MYORG – Myogenesis-regulating glycosidase, Homo sapiens

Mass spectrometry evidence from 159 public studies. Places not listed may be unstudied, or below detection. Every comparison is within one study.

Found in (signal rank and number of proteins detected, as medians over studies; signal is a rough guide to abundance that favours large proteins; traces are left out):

• LS180 cells | no. 910 of 11000 (1 study)
• 1411H cells | no. 1100 of 2100 (1 study)
• type 2 skeletal muscle fibers | no. 1200 of 1900 (1 study)
• keratinocytes | no. 2000 of 4900 (1 study)
• induced hepatocytes | no. 2200 of 5900 (1 study)
• N/TERT-1 keratinocytes | no. 2500 of 6900 (1 study)
• LS174T cells | no. 2300 of 6000 (1 study)
• jejunal enterocytes | no. 2400 of 6200 (1 study)
• NUGC-4 cells | no. 1600 of 2300 (1 study)
• jejunal mucosa | no. 2600 of 6400 (1 study)
• hepatocytes | no. 2400 of 4800 (4 studies, 1600 to 2700)
• skeletal muscle | no. 2200 of 4200 (3 studies, 970 to 2700)
• Huh7 cells (Homo sapiens with MERS coronavirus) | no. 3100 of 6900 (1 study)
• Huh7 cells (Homo sapiens with SARS coronavirus) | no. 3000 of 6500 (1 study)
• jejunal enteroids | no. 3100 of 6700 (1 study)
• prefrontal cortex | no. 3600 of 8500 (1 study)
• KYSE-270 cells | no. 3500 of 8300 (1 study)
• H441 cells | no. 3400 of 7700 (2 studies, 1700 to 5200)
• HepG2 cells | no. 3600 of 7700 (13 studies, middle half 2500 to 4300)
• differentiated neural progenitor cells | no. 3200 of 5900 (1 study)
• BT-20 cells | no. 3800 of 8100 (1 study)
• cancer-associated fibroblasts | no. 3400 of 6400 (1 study)
• HepAD38 cells | no. 2900 of 4400 (1 study)
• intestinal epithelial cell monolayers | no. 3200 of 5500 (1 study)
• LGG275 astrocytoma cells | no. 3300 of 5300 (1 study)
• kidney tubular epithelial cells | no. 4300 of 9200 (1 study)
• Caco-2 cells (Homo sapiens with Severe acute respiratory syndrome coronavirus 2) | no. 3900 of 7400 (1 study)
• Ishikawa cells | no. 3800 of 6800 (1 study)
• LS1034 cells | no. 4100 of 7900 (1 study)
• liver | no. 3500 of 5700 (4 studies, 3100 to 4300)
• MFM223 and MDA-MB-231 cells | no. 3900 of 6900 (1 study)
• MDA-MB-468 cells | no. 4900 of 11000 (1 study)
• Caco-2 cells | no. 3900 of 6800 (3 studies, 1700 to 4100)
• breast tumor | no. 3500 of 5400 (2 studies, 2400 to 4700)
• intestinal organoid monolayers (Homo sapiens with microbial community) | no. 3800 of 6300 (1 study)
• Calu-3 cells | no. 4100 of 7400 (1 study)
• 22Rv1 cells | no. 4100 of 7300 (1 study)
• ARPE-19 cells | no. 4400 of 8300 (1 study)
• Huh7 cells (Homo sapiens with Severe acute respiratory syndrome coronavirus 2) | no. 4200 of 7600 (1 study)
• ovarian tumor | no. 4200 of 7300 (1 study)
• CD4+ T cells | no. 4300 of 7700 (1 study)
• cancer cell lines | no. 4000 of 6600 (1 study)
• NCI-H1568 cells | no. 4200 of 7200 (1 study)
• blastocyst | no. 3800 of 5800 (1 study)
• proximal tubular epithelial cells | no. 4000 of 6400 (1 study)
• A549-ACE2 cells | no. 4000 of 6300 (1 study)
• iPSC-derived astrocytes | no. 4200 of 6900 (2 studies, 3600 to 4800)
• blood outgrowth endothelial cells | no. 4600 of 8300 (1 study)
• pancreas | no. 4000 of 6200 (1 study)
• Huh7 cells | no. 4400 of 7600 (7 studies, 2000 to 5400)
• A549 cells | no. 4500 of 7600 (4 studies, 2000 to 5700)
• 1321N1 cells | no. 5300 of 11000 (1 study)
• U2OS cells | no. 4500 of 7700 (6 studies, 460 to 6900)
• SW1463 cells | no. 4800 of 8600 (1 study)
• MCF7 cells | no. 4700 of 8100 (6 studies, 3600 to 5400)
• valve interstitial cells | no. 4600 of 7600 (1 study)
• colorectal tumor | no. 5300 of 10000 (1 study)
• iPSC-derived cardiomyocytes | no. 4900 of 8600 (2 studies, 2300 to 7500)
• cardiac endothelial cells | no. 4900 of 8400 (1 study)
• SW480 cells | no. 4400 of 6800 (2 studies, 3500 to 5400)
• kidney endothelial cells | no. 4900 of 8500 (1 study)
• kidney cortex | no. 4200 of 6200 (1 study)
• A549-ACE2 cells (Homo sapiens with Severe acute respiratory syndrome coronavirus 2) | no. 4300 of 6300 (1 study)
• TT cells | no. 4900 of 8100 (1 study)
• cervical squamous cell carcinoma cells | no. 4300 of 6300 (1 study)
• Calu-3 cells (Homo sapiens with Severe acute respiratory syndrome coronavirus 2) | no. 4700 of 7400 (2 studies, 4600 to 4800)
• adrenal gland | no. 4300 of 6300 (1 study)
• patient-derived tumoroids | no. 4500 of 6600 (1 study)
• induced pluripotent stem cells | no. 4900 of 7800 (3 studies, 4600 to 5700)
• glioblastoma cells | no. 4800 of 7200 (1 study)
• COR-L24 cells | no. 5200 of 8500 (1 study)
• glioma stem cells | no. 5300 of 8500 (2 studies, 4500 to 6100)
• lung endothelial cells | no. 5300 of 8500 (1 study)
• metastatic pancreatic ductal adenocarcinoma tumor | no. 4800 of 7000 (1 study)
• colon organoids | no. 4900 of 7400 (1 study)
• 293T cells | no. 5000 of 7600 (1 study)
• 293T cells (Homo sapiens with Severe acute respiratory syndrome coronavirus 2) | no. 5000 of 7600 (1 study)
• HT-29 cells | no. 5700 of 9400 (2 studies, 4800 to 6600)
• iPSC-derived astrocytes (Homo sapiens with JC polyomavirus) | no. 5200 of 7600 (1 study)
• HT-1080 cells | no. 5700 of 8900 (1 study)
• A549 cells (Homo sapiens with Influenza A virus) | no. 5600 of 8600 (1 study)
• HEK293 cells | no. 5900 of 9500 (2 studies, 5000 to 6900)
• SW620 cells | no. 5400 of 7900 (1 study)
• SK-MEL-2 cells | no. 5500 of 8000 (1 study)
• SH-SY5Y cells | no. 6000 of 9400 (2 studies, 5900 to 6200)
• aortic endothelial cells | no. 5800 of 8600 (1 study)
• brain endothelial cells | no. 5900 of 8500 (1 study)
• prostate cancer cells | no. 6400 of 9600 (1 study)
• MDA-MB-231 cells | no. 6300 of 9400 (1 study)
• DLD-1 cells | no. 6300 of 9300 (2 studies, 6200 to 6500)
• D283 Med cells | no. 6600 of 9600 (1 study)
• HCT116 cells | no. 7300 of 11000 (1 study)

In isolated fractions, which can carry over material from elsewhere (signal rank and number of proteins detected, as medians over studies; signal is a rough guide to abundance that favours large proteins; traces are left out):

• HF-TERT fibroblasts, cell surface (Homo sapiens with human cytomegalovirus) | no. 170 of 1700 (1 study)
• HaCaT cells, cell surface | no. 250 of 1100 (1 study)
• Caco-2 cells, membranes | no. 570 of 2600 (1 study)
• KOPN-8 cells, cell surface | no. 540 of 2100 (1 study)
• pancreatic cancer cell lines, cell surface | no. 720 of 3600 (1 study)
• BEL-1 cells, cell surface | no. 640 of 2300 (1 study)
• A549 cells, early endosomes (Homo sapiens with Influenza A virus) | no. 1900 of 7400 (1 study)
• A549 cells, late endosomes (Homo sapiens with Influenza A virus) | no. 2000 of 7200 (1 study)

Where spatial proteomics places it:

• plasma membrane (UniProt gives nucleus and endoplasmic reticulum) | U2OS cells, HEK293 cells, SGBS adipocytes

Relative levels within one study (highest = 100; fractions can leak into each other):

• upper aerodigestive tract cancer cell lines 100, liver cancer cell lines 75, breast cancer cell lines 69, soft tissue cancer cell lines 65, down to haematopoietic and lymphoid cancer cell lines 23
• HCC1569 cells 100, SK-BR-3 cells 97, LCC2 cells 97, HCC70 cells 70, down to HCC1187 cells 40
• CAL-51 cells 100, HCC1143 cells 57, T47D cells 57, MCF7 cells 38, down to SUM149PT cells 24
• MDA-MB-453 cells 100, MDA-MB-468 cells 82, HCC1937 cells 73, HCC1599 cells 68, down to BT-549 cells 47
• hepatocytes 100, liver sinusoidal endothelial cells 3
• KOPN-8 cells cell surface 100, TOM-1 cells cell surface 81, BEL-1 cells cell surface 73, REH cells cell surface 62, down to SUP-B15 cells cell surface 23
• KOPN-8 cells 100, NALM-6 cells 94, MHH-CALL-2 cells 91, HAL-01 cells 84, down to MOLT-14 cells 20
• KYSE-270 cells 100, TT cells 42, COR-L24 cells 38, SU.86.86 cells 20
• Caco-2 cells membranes 100, SK-BR-3 cells membranes 30, PNT2 cells membranes 14
• Hep3B cells 100, HepG2 cells 89, PLC/PRF/5 cells 63, Huh7 cells 42, down to HLF cells 4
• Hep3B cells 100, HepG2 cells 89, PLC/PRF/5 cells 64, Huh7 cells 42, down to PH5CH-LTm cells 1

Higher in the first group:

• differentiated cells vs stem cells [differentiated epithelial cells of human colon organoids grown in vitro vs stem cells of human colon organoids grown in vitro]: 1.7x (n=3)
• cortical organoids (IDMA medium) vs undifferentiated iPSCs [10-week cortical organoids differentiated from human induced pluripotent stem cells vs human induced pluripotent stem cells (UCLiOO017-A-1 line)]: quantified only in IDMA organoid (n=3)
• cortical organoids (BrainPhys medium) vs undifferentiated iPSCs [10-week cortical organoids differentiated from human induced pluripotent stem cells vs human induced pluripotent stem cells (UCLiOO017-A-1 line)]: quantified only in BrainPhys organoid (n=3)
• Torin plus ATR inhibitor vs Torin alone [cultured human cells (FamC set)]: 1.4x (n=4)
• Torin plus ATR inhibitor vs Torin alone [cultured human cells (FamB set)]: 1.5x (n=4)
• 14 days of differentiation (PBS) vs undifferentiated [human neural stem cells differentiated in culture for 14 days vs human neural stem cells in culture]: quantified only in PBS (n=3)
• 60 days of differentiation vs undifferentiated stem cells [human neocortex-derived neuroepithelial stem cell cultures]: 2.1x (n=3)
• 90 days of differentiation vs undifferentiated stem cells [human neocortex-derived neuroepithelial stem cell cultures]: 1.9x (n=3)
• 120 days of differentiation vs undifferentiated stem cells [human neocortex-derived neuroepithelial stem cell cultures]: 1.9x (n=2)
• MLN4924 (2 µM, 24 h) vs DMSO [human HEK293T cells]: quantified only in MLN4924 24 h (n=3)
• chronic heat stress 39 °C for 4 days vs 37 °C, wild type [human HEK293T cells]: 1.7x (n=3)
• replicative senescent vs proliferative cells [human IMR90 lung fibroblasts]: 1.5x (n=4)
• induced hepatocytes vs iPSCs, both control [induced hepatocytes differentiated from human iPSCs in culture vs human induced pluripotent stem cells]: 3.8x (n=5)
• iPSC-derived endothelial cells (day 21) vs undifferentiated iPSCs [human iPSC-derived endothelial cells vs human induced pluripotent stem cells]: 2.3x (n=3)
• day 17 of differentiation vs day 0 [human induced pluripotent stem cells differentiated into keratinocytes in culture]: 4x (n=5)
• day 4 of differentiation vs day 0 iPSCs [human Ff-I01 iPSCs differentiated into hepatocyte-like cells in 2D culture]: 3.3x (n=2)
• day 7 of differentiation vs day 0 iPSCs [human Ff-I01 iPSCs differentiated into hepatocyte-like cells in 2D culture]: 4.4x (n=3)
• day 9 of differentiation vs day 0 iPSCs [human Ff-I01 iPSCs differentiated into hepatocyte-like cells in 2D culture]: 4.8x (n=3)
• day 11 of differentiation vs day 0 iPSCs [human Ff-I01 iPSCs differentiated into hepatocyte-like cells in 2D culture]: 6.8x (n=3); this study has 3 more such comparisons
• basal-out suspension culture vs Matrigel culture, both in differentiation medium for 6 days [human jejunal enteroids derived from adult stem cells]: 1.9x (n=4)
• apical-out suspension culture vs Matrigel culture, both in differentiation medium for 6 days [human jejunal enteroids derived from adult stem cells]: 1.8x (n=4)
• hepatocellular carcinoma vs intrahepatic cholangiocarcinoma on normal liver [fresh-frozen tumour tissue from patients with liver or bile duct cancers]: 2.9x (n=6)
• CL1-5 cell line vs CL1-0 cell line [membrane proteins from human lung adenocarcinoma cell lines]: 3.9x (n=3)
• CD44 siRNA knockdown vs control [human MDA-MB-231 breast cancer cells]: 1.3x (n=3)
• 5 uM brequinar (24 h) vs DMSO [human PaTu-8902 pancreatic cancer cells]: 1.5x (n=3)
• 500 nM brequinar (7 days) vs DMSO [human PaTu-8902 pancreatic cancer cells]: 1.3x (n=3)
• 500 nM brequinar (24 h) vs DMSO [human PaTu-8988T pancreatic cancer cells]: 1.6x (n=3)
• 5 uM brequinar (24 h) vs DMSO [human PaTu-8988T pancreatic cancer cells]: 2.7x (n=3)
• day 3 vs day 0 of neuronal induction, 2D culture [human ReNcell neural stem cells differentiated into neurons]: 1.7x (n=2)
• day 8 vs day 0 of neuronal induction, 2D culture [human ReNcell neural stem cells differentiated into neurons]: 2x (n=2)
• CTCF degradation by IAA (24 h) vs untreated [human SEM B-cell acute lymphoblastic leukemia cells carrying an auxin-inducible degron on CTCF]: 1.4x (n=3)
• 2% DMSO vs N2B27 medium without DMSO [human naive pluripotent stem cells differentiated in 2D culture toward trophectoderm]: 3.6x

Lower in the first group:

• HIV-1 and SARS-CoV-2 co-infection vs mock [primary human brain astrocytes cultured from healthy cortical tissue]: 1.4x (n=3)
• SARS-CoV infection vs mock, both vehicle-treated [primary normal human bronchial epithelial cells (NHBE) grown in culture]: 1.9x (n=6)
• SARS-CoV-2 infection (24 h) vs mock [human Calu-3 cells]: 1.3x (n=3)
• CB039 (24 h) vs DMSO [human HCT-116 colon cancer cells]: 1.6x (n=4)
• CB093 (24 h) vs DMSO [human HCT-116 colon cancer cells]: 1.6x (n=4)
• doxycycline-induced AFG3L2 E408Q vs uninduced (DMSO) [human HEK cells with inducible His-tagged AFG3L2]: 1.6x (n=5)
• doxycycline-induced SPG7 E409Q vs uninduced (DMSO) [human HEK cells with inducible His-tagged SPG7]: 2.1x (n=5)
• elesclomol with CuCl2 vs vehicle (DMSO) [human HT-1080 fibrosarcoma cells]: 1.4x (n=3)
• day 2 vs day 0 of neuronal differentiation [H9 human embryonic stem cells differentiating into induced neurons by NGN2 induction]: 1.9x (n=2)
• day 4 vs day 0 of neuronal differentiation [H9 human embryonic stem cells differentiating into induced neurons by NGN2 induction]: 4.7x (n=2)
• day 6 vs day 0 of neuronal differentiation [H9 human embryonic stem cells differentiating into induced neurons by NGN2 induction]: 5.4x (n=2)
• day 8 vs day 0 of neuronal differentiation [H9 human embryonic stem cells differentiating into induced neurons by NGN2 induction]: 5.6x (n=2); this study has 2 more such comparisons
• day 7 of neuronal induction vs undifferentiated iPSCs [human iPSC-derived cells carrying doxycycline-inducible NGN2, cultured feeder-free]: quantified only in iPSC (n=3)
• passage 0 vs day 17 of differentiation [human induced pluripotent stem cells differentiated into keratinocytes in culture]: 1.6x (n=5)
• day 3 of neuronal differentiation vs undifferentiated iPSCs [human KOLF2.1J iPSCs differentiated into neurons in culture]: 5.2x (n=5)
• tamoxifen-resistant (TAMR) vs parental, both serum-starved and unstimulated [human MCF7 breast cancer cells]: 1.5x (n=3)
• long-term estrogen-deprived (LTED) cells in their own estrogen-free medium vs parental cells in normal medium [human MCF7 breast cancer cells]: 1.8x (n=3)
• tamoxifen-resistant (TAMR) cells with 4-hydroxytamoxifen vs parental cells in normal medium [human MCF7 breast cancer cells]: 1.6x (n=3)
• long-term estrogen deprivation vs parental regular medium [human MCF7 breast cancer cells]: 1.9x (n=3)
• IFN-γ (48 h) vs no IFN-γ, both with negative control siRNA [human NCI-H1944 lung adenocarcinoma cells]: 1.3x (n=3)
• IFN-γ (24 h) vs no IFN-γ, both with PTP4A1 siRNA [human NCI-H1944 lung adenocarcinoma cells]: 1.3x (n=3)
• IFN-γ (48 h) vs no IFN-γ, both with PTP4A1 siRNA [human NCI-H1944 lung adenocarcinoma cells]: 1.8x (n=3)
• 5 uM brequinar (7 days) vs DMSO [human PaTu-8902 pancreatic cancer cells]: 1.4x (n=3)
• PC3 prostate cancer cells vs benign RWPE-1 cells, both in MEM [human PC3 prostate cancer cells vs human RWPE-1 benign prostate epithelial cells]: quantified only in RWPE-1 MEM (n=3)
• 10 µM TBBPA vs DMSO (4 days) [in vitro differentiated human SGBS adipocytes]: 2.2x (n=4)
• 10 µM TCBPA vs DMSO (4 days) [in vitro differentiated human SGBS adipocytes]: 1.9x (n=4)
• rosiglitazone vs DMSO (8 days) [in vitro differentiated human SGBS adipocytes]: 2.2x (n=3)
• 10 µM TBBPA vs DMSO (8 days) [in vitro differentiated human SGBS adipocytes]: 4.7x (n=4)
• 10 µM TCBPA vs DMSO (8 days) [in vitro differentiated human SGBS adipocytes]: 3.3x (n=4)
• temozolomide for 3 days vs untreated [human U251 glioblastoma cells under continuous temozolomide treatment]: 1.5x (n=5)
• temozolomide for 6 days vs untreated [human U251 glioblastoma cells under continuous temozolomide treatment]: 2.5x (n=5)
• temozolomide for 10 days vs untreated [human U251 glioblastoma cells under continuous temozolomide treatment]: 2.6x (n=5)
• temozolomide for 13 days vs untreated [human U251 glioblastoma cells under continuous temozolomide treatment]: 1.6x (n=5)
• temozolomide for 21 days vs untreated [human U251 glioblastoma cells under continuous temozolomide treatment]: 3.9x (n=5)
• H2O2 (60 min) vs untreated [chromatin fraction of human U2OS cells]: 2.1x (n=4)

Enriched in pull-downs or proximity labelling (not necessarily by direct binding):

• anti-PD-L1 proximity biotinylation pull-down vs IgG1 isotype control [streptavidin pull-downs of surface proximity-biotinylated proteins from human BLM melanoma cells]: 3.2x (n=3)
• biotinylated glycoproteins vs non-biotinylated background, TECPR2 mutant cells [cell surface of human 293T cells]: 210x (n=4)
• anti-G9a pull-down vs control IgG pull-down [immunoprecipitates from human induced pluripotent stem cells]: quantified only in G9a IP (n=3, technical repeats)
• endocytosed biotinylated capture vs control capture, hypoxia [streptavidin pull-downs from patient-derived glioblastoma culture U3047MG]: 10x (n=3)
• endocytosed biotinylated capture vs control capture, hypoxia [streptavidin pull-downs from patient-derived glioblastoma culture U3017MG]: 4.5x (n=3)

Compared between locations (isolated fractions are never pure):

• isolated cerebral vessels vs bulk cortical tissue [cortical brain tissue of healthy adult humans]: 4.7x higher (n=4)
• hepatic stellate cells vs hepatocytes [Homo sapiens]: quantified only in Hepatocytes (n=3)
• HepG2 cells vs PH5CH hepatocytes [Homo sapiens]: quantified only in HepG2 (n=3)
• liver sinusoidal endothelial cells vs hepatocytes [Homo sapiens]: 28x lower (n=3)
• RS4;11 B-ALL cells vs EBV B lymphoblastoid cells [Homo sapiens cell surface]: quantified only in RS4;11 (n=3)